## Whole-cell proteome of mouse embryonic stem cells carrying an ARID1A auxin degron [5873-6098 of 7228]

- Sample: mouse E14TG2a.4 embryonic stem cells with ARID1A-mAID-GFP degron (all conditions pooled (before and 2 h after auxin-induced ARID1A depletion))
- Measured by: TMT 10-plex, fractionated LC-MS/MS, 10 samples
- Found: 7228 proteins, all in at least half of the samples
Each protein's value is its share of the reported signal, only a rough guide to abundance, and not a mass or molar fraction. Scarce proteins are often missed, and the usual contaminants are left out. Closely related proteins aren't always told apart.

- Pdp1, [Pyruvate dehydrogenase [acetyl-transferring]]-phosphatase 1, mitochondrial [Q3UV70]: 5.7 ppm
- Tbc1d5, TBC1 domain family member 5 [Q80XQ2]: 5.7 ppm
- Dglucy, D-glutamate cyclase, mitochondrial [Q8BH86]: 5.7 ppm
- Mest, Mesoderm-specific transcript protein [Q07646]: 5.7 ppm
- Crcp, DNA-directed RNA polymerase III subunit RPC9 [O35427]: 5.7 ppm
- Ap1m2, AP-1 complex subunit mu-2 [Q9WVP1]: 5.7 ppm
- Mapk12, Mitogen-activated protein kinase 12 [O08911]: 5.7 ppm
- Sipa1l2, Signal-induced proliferation-associated 1-like protein 2 [Q80TE4]: 5.7 ppm
- Cript, Cysteine-rich PDZ-binding protein [O70333]: 5.7 ppm
- Trim3, Tripartite motif-containing protein 3 [Q9R1R2]: 5.7 ppm
- Snrnp35, U11/U12 small nuclear ribonucleoprotein 35 kDa protein [Q9D384]: 5.7 ppm
- Supt20h, Transcription factor SPT20 homolog [Q7TT00]: 5.7 ppm
- Sharpin, Sharpin [Q91WA6]: 5.6 ppm
- Ube2j1, Ubiquitin-conjugating enzyme E2 J1 [Q9JJZ4]: 5.6 ppm
- Hsd17b8, (3R)-3-hydroxyacyl-CoA dehydrogenase [P50171]: 5.6 ppm
- Slc12a9, Solute carrier family 12 member 9 [Q99MR3]: 5.6 ppm
- Plekho2, Pleckstrin homology domain-containing family O member 2 [Q8K124]: 5.6 ppm
- Grpel2, GrpE protein homolog 2, mitochondrial [O88396]: 5.6 ppm
- Rbm15b, Putative RNA-binding protein 15B [Q6PHZ5]: 5.6 ppm
- Vamp8, Vesicle-associated membrane protein 8 [O70404]: 5.6 ppm
- Tbrg1, Transforming growth factor beta regulator 1 [Q3UB74]: 5.6 ppm
- Klf16, Krueppel-like factor 16 [P58334]: 5.6 ppm
- Usp17lb, Ubiquitin carboxyl-terminal hydrolase 17-like protein B [E9Q9U0]: 5.6 ppm
- Wnt10b, Protein Wnt-10b [P48614]: 5.6 ppm
- Usp40, Ubiquitin carboxyl-terminal hydrolase 40 [Q8BWR4]: 5.6 ppm
- Creg1, Protein CREG1 [O88668]: 5.6 ppm
- Cep152, Centrosomal protein of 152 kDa [A2AUM9]: 5.6 ppm
- Ddhd1, Phospholipase DDHD1 [Q80YA3]: 5.6 ppm
- Nagpa, N-acetylglucosamine-1-phosphodiester alpha-N-acetylglucosaminidase [Q8BJ48]: 5.6 ppm
- Tmem115, Transmembrane protein 115 [Q9WUH1]: 5.6 ppm
- Cryzl2, Quinone oxidoreductase-like protein 2 [Q3UNZ8]: 5.6 ppm
- Wdr41, WD repeat-containing protein 41 [Q3UDP0]: 5.6 ppm
- Chac2, Putative glutathione-specific gamma-glutamylcyclotransferase 2 [Q9CQG1]: 5.6 ppm
- Cenps, Centromere protein S [Q9D084]: 5.5 ppm
- Gde1, Glycerophosphodiester phosphodiesterase 1 [Q9JL56]: 5.5 ppm
- Fxn, Frataxin, mitochondrial [O35943]: 5.5 ppm
- Taok2, Serine/threonine-protein kinase TAO2 [Q6ZQ29]: 5.5 ppm
- Ralgapa1, Ral GTPase-activating protein subunit alpha-1 [Q6GYP7]: 5.5 ppm
- Pnpla8, Calcium-independent phospholipase A2-gamma [Q8K1N1]: 5.5 ppm
- Xrcc4, DNA repair protein XRCC4 [Q924T3]: 5.5 ppm
- Gjb3, Gap junction beta-3 protein [P28231]: 5.5 ppm
- Itm2b, Integral membrane protein 2B [O89051]: 5.5 ppm
- Bak1, Bcl-2 homologous antagonist/killer [O08734]: 5.5 ppm
- Trabd, TraB domain-containing protein [Q99JY4]: 5.5 ppm
- Traf3ip1, TRAF3-interacting protein 1 [Q149C2]: 5.5 ppm
- Bcl3, B-cell lymphoma 3 protein homolog [Q9Z2F6]: 5.5 ppm
- Ift46, Intraflagellar transport protein 46 homolog [Q9DB07]: 5.5 ppm
- Ero1b, ERO1-like protein beta [Q8R2E9]: 5.5 ppm
- Rce1, CAAX prenyl protease 2 [P57791]: 5.5 ppm
- Ube2j2, Ubiquitin-conjugating enzyme E2 J2 [Q6P073]: 5.5 ppm
- Hemk2, Methyltransferase HEMK2 [Q6SKR2]: 5.5 ppm
- Bcar3, Breast cancer anti-estrogen resistance protein 3 homolog [Q9QZK2]: 5.5 ppm
- Gli1, Zinc finger protein GLI1 [P47806]: 5.4 ppm
- Pusl1, tRNA pseudouridine synthase-like 1 [A2ADA5]: 5.4 ppm
- Slc20a1, Sodium-dependent phosphate transporter 1 [Q61609]: 5.4 ppm
- Ampd3, AMP deaminase 3 [O08739]: 5.4 ppm
- Trmt44, Probable tRNA (uracil-O(2)-)-methyltransferase [Q9D2Q2]: 5.4 ppm
- Cntfr, Ciliary neurotrophic factor receptor subunit alpha [O88507]: 5.4 ppm
- Nr3c1, Glucocorticoid receptor [P06537]: 5.4 ppm
- Pigh, Phosphatidylinositol N-acetylglucosaminyltransferase subunit H [Q5M9N4]: 5.4 ppm
- Lin9, Protein lin-9 homolog [Q8C735]: 5.4 ppm
- Rab2b, Ras-related protein Rab-2B [P59279]: 5.4 ppm
- Tjap1, Tight junction-associated protein 1 [Q9DCD5]: 5.4 ppm
- Pip4k2a, Phosphatidylinositol 5-phosphate 4-kinase type-2 alpha [O70172]: 5.4 ppm
- Mtfr1, Mitochondrial fission regulator 1 [Q99MB2]: 5.4 ppm
- Mtnd4, NADH-ubiquinone oxidoreductase chain 4 [P03911]: 5.4 ppm
- Nfyb, Nuclear transcription factor Y subunit beta [P63139]: 5.4 ppm
- Shroom3, Protein Shroom3 [Q9QXN0]: 5.4 ppm
- Cdr2, Cerebellar degeneration-related protein 2 [P97817]: 5.4 ppm
- Itpkc, Inositol-trisphosphate 3-kinase C [Q7TS72]: 5.4 ppm
- Tab1, TGF-beta-activated kinase 1 and MAP3K7-binding protein 1 [Q8CF89]: 5.3 ppm
- Itgb3bp, Centromere protein R [Q9CQ82]: 5.3 ppm
- Qsox2, Sulfhydryl oxidase 2 [Q3TMX7]: 5.3 ppm
- Dip2a, Disco-interacting protein 2 homolog A [Q8BWT5]: 5.3 ppm
- Cavin1, Caveolae-associated protein 1 [O54724]: 5.3 ppm
- Zswim3, Zinc finger SWIM domain-containing protein 3 [Q8CFL8]: 5.3 ppm
- Uros, Uroporphyrinogen-III synthase [P51163]: 5.3 ppm
- Tcaf2, TRPM8 channel-associated factor 2 [Q921K8]: 5.3 ppm
- Crtc2, CREB-regulated transcription coactivator 2 [Q3U182]: 5.3 ppm
- Poc5, Centrosomal protein POC5 [Q9DBS8]: 5.3 ppm
- Lman2l, VIP36-like protein [P59481]: 5.3 ppm
- Cd80, T-lymphocyte activation antigen CD80 [Q00609]: 5.3 ppm
- Ift56, Intraflagellar transport protein 56 [Q8BS45]: 5.3 ppm
- Zfp2, Zinc finger protein ZFP2 [P08043]: 5.3 ppm
- Mcur1, Mitochondrial calcium uniporter regulator 1 [Q9CXD6]: 5.3 ppm
- Arl6ip4, ADP-ribosylation factor-like protein 6-interacting protein 4 [Q9JM93]: 5.3 ppm
- Dcaf5, DDB1- and CUL4-associated factor 5 [Q80T85]: 5.3 ppm
- Mycn, N-myc proto-oncogene protein [P03966]: 5.3 ppm
- Adprm, Manganese-dependent ADP-ribose/CDP-alcohol diphosphatase [Q99KS6]: 5.3 ppm
- Pea15, Astrocytic phosphoprotein PEA-15 [Q62048]: 5.3 ppm
- Amfr, E3 ubiquitin-protein ligase AMFR [Q9R049]: 5.3 ppm
- Gzf1, GDNF-inducible zinc finger protein 1 [Q4VBD9]: 5.2 ppm
- Slc44a2, Choline transporter-like protein 2 [Q8BY89]: 5.2 ppm
- Surf1, Surfeit locus protein 1 [P09925]: 5.2 ppm
- Bloc1s1, Biogenesis of lysosome-related organelles complex 1 subunit 1 [O55102]: 5.2 ppm
- Gstt3, Glutathione S-transferase theta-3 [Q99L20]: 5.2 ppm
- Ldhc, L-lactate dehydrogenase C chain [P00342]: 5.2 ppm
- Rabl3, Rab-like protein 3 [Q9D4V7]: 5.2 ppm
- Lsm10, U7 snRNA-associated Sm-like protein LSm10 [Q8QZX5]: 5.2 ppm
- Cops9, COP9 signalosome complex subunit 9 [Q3U898]: 5.2 ppm
- Map3k3/Map3k2, Mitogen-activated protein kinase kinase kinase 3 [Q61084]: 5.2 ppm
- Dnaaf2, Protein kintoun [Q8BPI1]: 5.2 ppm
- Magi3, Membrane-associated guanylate kinase, WW and PDZ domain-containing protein 3 [Q9EQJ9]: 5.2 ppm
- Limk1, LIM domain kinase 1 [P53668]: 5.2 ppm
- Fchsd2, F-BAR and double SH3 domains protein 2 [Q3USJ8]: 5.2 ppm
- Spidr, DNA repair-scaffolding protein [Q8BGX7]: 5.2 ppm
- Gorasp1, Golgi reassembly-stacking protein 1 [Q91X51]: 5.2 ppm
- Wfs1, Wolframin [P56695]: 5.2 ppm
- R3hdm2, R3H domain-containing protein 2 [Q80TM6]: 5.1 ppm
- Phldb1, Pleckstrin homology-like domain family B member 1 [Q6PDH0]: 5.1 ppm
- Tfcp2, Alpha-globin transcription factor CP2 [Q9ERA0]: 5.1 ppm
- Cep76, Centrosomal protein of 76 kDa [Q0VEJ0]: 5.1 ppm
- Zfp36l1, mRNA decay activator protein ZFP36L1 [P23950]: 5.1 ppm
- Fah, Fumarylacetoacetase [P35505]: 5.1 ppm
- Plxna2, Plexin-A2 [P70207]: 5.1 ppm
- Jcad, Junctional cadherin 5-associated protein [Q5DTX6]: 5.1 ppm
- Hint3, Adenosine 5'-monophosphoramidase HINT3 [Q9CPS6]: 5.1 ppm
- Mynn, Myoneurin [Q99MD8]: 5.1 ppm
- Lzts2, Leucine zipper putative tumor suppressor 2 [Q91YU6]: 5.1 ppm
- Zbtb44, Zinc finger and BTB domain-containing protein 44 [Q8R0A2]: 5.1 ppm
- Zrsr2-ps1, U2 small nuclear ribonucleoprotein auxiliary factor 35 kDa subunit-related protein 2-like [Q64707]: 5.1 ppm
- Trappc1, Trafficking protein particle complex subunit 1 [Q5NCF2]: 5.1 ppm
- Aida, Axin interactor, dorsalization-associated protein [Q8C4Q6]: 5.1 ppm
- Pde4d, 3',5'-cyclic-AMP phosphodiesterase 4D [Q01063]: 5.1 ppm
- Pter, N-acetyltaurine hydrolase [Q60866]: 5 ppm
- Znf507, Zinc finger protein 507 [Q6ZPY5]: 5 ppm
- Ybey, Endoribonuclease YbeY [Q8CAV0]: 5 ppm
- Slc6a8, Sodium- and chloride-dependent creatine transporter 1 [Q8VBW1]: 5 ppm
- Eml3, Echinoderm microtubule-associated protein-like 3 [Q8VC03]: 5 ppm
- Uqcc4, Ubiquinol-cytochrome c reductase complex assembly factor 4 [Q6RUT7]: 5 ppm
- Mbtps1, Membrane-bound transcription factor site-1 protease [Q9WTZ2]: 5 ppm
- Slc25a24, Mitochondrial adenyl nucleotide antiporter SLC25A24 [Q8BMD8]: 5 ppm
- Uqcc1, Ubiquinol-cytochrome c reductase complex assembly factor 1 [Q9CWU6]: 5 ppm
- Dffb, DNA fragmentation factor subunit beta [O54788]: 5 ppm
- Ppp2cb, Serine/threonine-protein phosphatase 2A catalytic subunit beta isoform [P62715]: 5 ppm
- Stx6, Syntaxin-6 [Q9JKK1]: 5 ppm
- Cop1, E3 ubiquitin-protein ligase COP1 [Q9R1A8]: 5 ppm
- Clcn3, H(+)/Cl(-) exchange transporter 3 [P51791]: 5 ppm
- Slc26a2, Sulfate transporter [Q62273]: 4.9 ppm
- Trim8, E3 ubiquitin-protein ligase TRIM8 [Q99PJ2]: 4.9 ppm
- Pnma5, Paraneoplastic antigen-like protein 5 [Q5DTT8]: 4.9 ppm
- Inpp1, Inositol polyphosphate 1-phosphatase [P49442]: 4.9 ppm
- Poc1a, POC1 centriolar protein homolog A [Q8JZX3]: 4.9 ppm
- E2f6, Transcription factor E2F6 [O54917]: 4.9 ppm
- Cenpm, Centromere protein M [Q9CQA0]: 4.9 ppm
- E2f5, Transcription factor E2F5 [Q61502]: 4.9 ppm
- Q9CYI0, Protein Njmu-R1: 4.9 ppm
- Dcbld1, Discoidin, CUB and LCCL domain-containing protein 1 [Q9D4J3]: 4.9 ppm
- Dcaf15, DDB1- and CUL4-associated factor 15 [Q6PFH3]: 4.9 ppm
- Q9CRC3, UPF0235 protein C15orf40 homolog: 4.9 ppm
- Ccpg1, Cell cycle progression protein 1 [Q640L3]: 4.9 ppm
- Miga1, Mitoguardin 1 [Q4QQM5]: 4.9 ppm
- Neo1, Neogenin [P97798]: 4.9 ppm
- Ralgapa2, Ral GTPase-activating protein subunit alpha-2 [A3KGS3]: 4.9 ppm
- Cdt1, DNA replication factor Cdt1 [Q8R4E9]: 4.9 ppm
- Tmc6, Transmembrane channel-like protein 6 [Q7TN60]: 4.9 ppm
- Avl9, Late secretory pathway protein AVL9 homolog [Q80U56]: 4.9 ppm
- Sgk1, Serine/threonine-protein kinase Sgk1 [Q9WVC6]: 4.9 ppm
- Plekha1, Pleckstrin homology domain-containing family A member 1 [Q8BUL6]: 4.9 ppm
- Saraf, Store-operated calcium entry-associated regulatory factor [Q8R3Q0]: 4.9 ppm
- Pla2g12a, Group XIIA secretory phospholipase A2 [Q9EPR2]: 4.9 ppm
- Dnajb5, DnaJ homolog subfamily B member 5 [O89114]: 4.9 ppm
- Commd1, COMM domain-containing protein 1 [Q8K4M5]: 4.9 ppm
- Zzz3, ZZ-type zinc finger-containing protein 3 [Q6KAQ7]: 4.8 ppm
- Ogg1, N-glycosylase/DNA lyase [O08760]: 4.8 ppm
- Cuta, Protein CutA [Q9CQ89]: 4.8 ppm
- Hscb, Iron-sulfur cluster co-chaperone protein HscB [Q8K3A0]: 4.8 ppm
- Ttc12, Tetratricopeptide repeat protein 12 [Q8BW49]: 4.8 ppm
- Zic5/Zic4, Zinc finger protein ZIC 5 [Q7TQ40]: 4.8 ppm
- Lamp2, Lysosome-associated membrane glycoprotein 2 [P17047]: 4.8 ppm
- Plekhm1, Pleckstrin homology domain-containing family M member 1 [Q7TSI1]: 4.8 ppm
- Lrrc20, Leucine-rich repeat-containing protein 20 [Q8CI70]: 4.8 ppm
- Golm2, Protein GOLM2 [Q6P2L7]: 4.8 ppm
- Ip6k1, Inositol hexakisphosphate kinase 1 [Q6PD10]: 4.8 ppm
- Rnf123, E3 ubiquitin-protein ligase RNF123 [Q5XPI3]: 4.8 ppm
- Stom, Stomatin [P54116]: 4.8 ppm
- Arhgef16, Rho guanine nucleotide exchange factor 16 [Q3U5C8]: 4.8 ppm
- Rassf2, Ras association domain-containing protein 2 [Q8BMS9]: 4.8 ppm
- Ctsc, Dipeptidyl peptidase 1 [P97821]: 4.8 ppm
- Pclaf, PCNA-associated factor [Q9CQX4]: 4.8 ppm
- Mmaa, Methylmalonic aciduria type A homolog, mitochondrial [Q8C7H1]: 4.8 ppm
- Ube3b, Ubiquitin-protein ligase E3B [Q9ES34]: 4.8 ppm
- Chd9, Chromodomain-helicase-DNA-binding protein 9 [Q8BYH8]: 4.8 ppm
- Atp13a3, Polyamine-transporting ATPase 13A3 [Q5XF89]: 4.8 ppm
- Hmbox1, Homeobox-containing protein 1 [Q8BJA3]: 4.8 ppm
- Siah1a/Siah1b, E3 ubiquitin-protein ligase SIAH1A [P61092]: 4.8 ppm
- Tmem39a, Transmembrane protein 39A [Q9CYC3]: 4.7 ppm
- Ilvbl, 2-hydroxyacyl-CoA lyase 2 [Q8BU33]: 4.7 ppm
- Siae, Sialate O-acetylesterase [P70665]: 4.7 ppm
- Jak3, Tyrosine-protein kinase JAK3 [Q62137]: 4.7 ppm
- Ssh2, Protein phosphatase Slingshot homolog 2 [Q5SW75]: 4.7 ppm
- Pet100, Protein PET100 homolog, mitochondrial [P0DJE0]: 4.7 ppm
- Clic6/Clic5, Chloride intracellular channel protein 6 [Q8BHB9]: 4.7 ppm
- N4bp3, NEDD4-binding protein 3 [Q8C7U1]: 4.7 ppm
- Fbh1, F-box DNA helicase 1 [Q8K2I9]: 4.7 ppm
- Armcx2, Armadillo repeat-containing X-linked protein 2 [Q6A058]: 4.7 ppm
- Hacl1, 2-hydroxyacyl-CoA lyase 1 [Q9QXE0]: 4.7 ppm
- Nat2, Arylamine N-acetyltransferase 2 [P50295]: 4.7 ppm
- Repin1, DNA-binding protein REPIN1 [Q5U4E2]: 4.7 ppm
- Yipf6, Protein YIPF6 [Q8BR70]: 4.7 ppm
- Itm2c, Integral membrane protein 2C [Q91VK4]: 4.7 ppm
- Rnf4, E3 ubiquitin-protein ligase RNF4 [Q9QZS2]: 4.7 ppm
- Nudt12, NAD-capped RNA hydrolase NUDT12 [Q9DCN1]: 4.7 ppm
- Rps6ka6, Ribosomal protein S6 kinase alpha-6 [Q7TPS0]: 4.7 ppm
- Cenpn, Centromere protein N [Q9CZW2]: 4.7 ppm
- Nsd3, Histone-lysine N-methyltransferase NSD3 [Q6P2L6]: 4.7 ppm
- Kmt5c, Histone-lysine N-methyltransferase KMT5C [Q6Q783]: 4.7 ppm
- Egln1, Egl nine homolog 1 [Q91YE3]: 4.7 ppm
- Ndufaf8, NADH dehydrogenase [ubiquinone] 1 alpha subcomplex assembly factor 8 [A2AMZ4]: 4.7 ppm
- Adarb1, Double-stranded RNA-specific editase 1 [Q91ZS8]: 4.6 ppm
- Ksr1, Kinase suppressor of Ras 1 [Q61097]: 4.6 ppm
- Bmpr1a, Bone morphogenetic protein receptor type-1A [P36895]: 4.6 ppm
- Ube2e2, Ubiquitin-conjugating enzyme E2 E2 [Q91W82]: 4.6 ppm
- Dync2li1, Cytoplasmic dynein 2 light intermediate chain 1 [Q8K0T2]: 4.6 ppm
- Ten1, CST complex subunit TEN1 [Q9D7K2]: 4.6 ppm
- Socs2, Suppressor of cytokine signaling 2 [O35717]: 4.6 ppm
- Ccdc134, Coiled-coil domain-containing protein 134 [Q8C7V8]: 4.6 ppm
- Trpm7, Transient receptor potential cation channel subfamily M member 7 [Q923J1]: 4.6 ppm
- Hemk1, MTRF1L release factor glutamine methyltransferase [Q921L7]: 4.6 ppm
- Mrpl52, Large ribosomal subunit protein mL52 [Q9D0Y8]: 4.6 ppm
- Slc7a6, Y+L amino acid transporter 2 [Q8BGK6]: 4.6 ppm
- Ranbp6, Ran-binding protein 6 [Q8BIV3]: 4.6 ppm
- Creld1, Protein disulfide isomerase Creld1 [Q91XD7]: 4.6 ppm
- Ahcyl2, Putative adenosylhomocysteinase 3 [Q68FL4]: 4.5 ppm
- Nme6, Nucleoside diphosphate kinase 6 [O88425]: 4.5 ppm
- Alkbh3, Alpha-ketoglutarate-dependent dioxygenase alkB homolog 3 [Q8K1E6]: 4.5 ppm